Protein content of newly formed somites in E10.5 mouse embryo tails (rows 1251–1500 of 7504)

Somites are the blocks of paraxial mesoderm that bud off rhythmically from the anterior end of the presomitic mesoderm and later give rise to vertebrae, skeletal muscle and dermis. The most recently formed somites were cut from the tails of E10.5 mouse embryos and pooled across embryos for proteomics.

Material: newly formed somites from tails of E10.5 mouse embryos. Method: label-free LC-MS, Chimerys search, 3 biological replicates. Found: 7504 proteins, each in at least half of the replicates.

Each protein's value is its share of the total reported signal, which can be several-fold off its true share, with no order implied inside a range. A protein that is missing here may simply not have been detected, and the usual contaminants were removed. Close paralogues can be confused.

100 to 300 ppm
• Acaa2
• Acad9
• Add3
• Akap8
• Akr1a1
• Akr7a2
• Ap3d1
• Arhgap1
• Arid3a
• Brix1
• Bud31
• Bysl
• Cab39
• Capn2
• Casp6
• Cfl2
• Chaf1b
• Chd7
• Chmp4b
• Ciapin1
• Clint1
• Coro1b
• Cox5a
• Cox5b-ps
• Cpsf3
• Ctr9
• Dazap1
• Dbnl
• Ddi2
• Dhx30
• Dnajc13
• Dnajc8
• Dnajc9
• Edf1
• Erh
• Faf1
• Fam162a
• Fkbp10
• Ftsj3
• Fxr2
• Gabarapl2
• Gatad2a
• Gfm1
• Gstm6
• Gtf3c1
• Gtf3c4
• Gtpbp1
• H1f10
• Hdac2
• Htatsf1
• Ints3
• Ivns1abp
• Kif4
• Larp7
• Lsm8
• Lyar
• Maea
• Mat2b
• Mesd
• Ndufs3
• Nup54
• Pask
• Pfdn5
• Pgrmc1
• Picalm
• Pin4
• Plxnb2
• Pmpcb
• Por
• Ppih
• Ppp1cc
• Ppp1r8
• Prrc2a
• Pus7
• Qdpr
• Rab10
• Rbm10
• Rbm15
• Rgs12
• Rras2
• Rsf1
• Rtf1
• Sec23ip
• Sec24b
• Sec61b
• Sin3a
• Slc25a11
• Snrpf
• Srrm1
• Srsf11
• Stag2
• Stub1
• Tbcb
• Tbl1x
• Tecr
• Tenm4
• Tfam
• Tma7
• Tmod3
• Tpd52l2
• Tra2a
• Trip12
• Tyms
• Ugdh
• Uqcrh
• Urod
• Usp15
• Usp4
• Vasp
• Wdr12
• Wdr36

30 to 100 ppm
• Acadl
• Acot7
• Adrm1
• Agps
• Alg2
• Anapc5
• Apoa1
• Atp5f1e
• Bcas2
• Bcat1
• Bop1
• Btaf1
• Ca2
• Cald1
• Cblb
• Cd2ap
• Cdc23
• Chtop
• Cit
• Cnot11
• Cnot9
• Cpne1
• Cpne3
• Cpsf2
• Crk
• Crnkl1
• Csk
• Csnk2a2
• Cyb5a
• Dhx36
• Dpf2
• Dtymk
• Eci1
• Ehmt2
• Eif2b3
• Elac2
• Erlin2
• Erp29
• Exosc10
• Fhl1
• Fto
• Gar1
• Gdi1
• Gnas
• Grhpr
• Gsk3b
• Gtf2b
• Hbat1
• Idh3b
• Idh3g
• Inppl1
• Ints1
• Ivd
• Kif2a
• Lama5
• Larp4
• Lims1
• Lman2
• Lpp
• Luc7l
• Mapk3
• Mbd3
• Mfap1b
• Mical1
• Mov10
• Mprip
• Mtch1
• Mtch2
• Nans
• Ndufa10
• Ndufa13
• Ndufa9
• Nob1
• Nop14
• Nsd2
• Nup35
• Nxn
• Pacsin2
• Pbk
• Pcx
• Pdgfra
• Pgam5
• Phf5a
• Pmpca
• Pole
• Polr1a
• Ppp4c
• Ppp6c
• Prkar2a
• PSME2b
• Psmg1
• Ptpn23
• Pum3
• Rad50
• Ralb
• Rap1b
• Rap1gds1
• Rbm17
• Rbm22
• Sec22b
• Sec23a
• Seh1l
• Sfn
• Sfr1
• Snap23
• Snx12
• Snx5
• Srpk1
• Stt3a
• Sumo1
• Tbcd
• Thumpd1
• Timeless
• Timm13
• Timm44
• Tpm2
• Trnt1
• Tsn
• Tuba3a
• Tubb6
• Txndc17
• Txndc9
• Ubap2
• Ube2d2
• Ube3a
• Unk
• Upf2
• Uqcrb
• Utp20
• Wdr3
• Wdr5
• Xrcc5
• Yme1l1
• Zfr
• Zmym2
• Zmym4
• Zmynd8
• Znf207
• Zranb2